== Rattus norvegicus A0A0G2K5D3 (Uncharacterized protein) ==

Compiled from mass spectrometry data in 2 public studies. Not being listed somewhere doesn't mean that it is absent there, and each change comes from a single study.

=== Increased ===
- 3 days of differentiation vs undifferentiated myoblasts, in membrane-enriched fraction of rat L6 myoblast cell line differentiated into myotubes: 1.5-fold (n=3)
- 7-day myotubes vs undifferentiated myoblasts, in membrane-enriched fraction of rat L6 myoblast cell line differentiated into myotubes: 2-fold (n=3)

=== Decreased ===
- bile acid diet (1% w/w, 10 days) vs control diet, in colonic epithelial cells isolated from male Wistar Munich rats: 1.3-fold (n=5)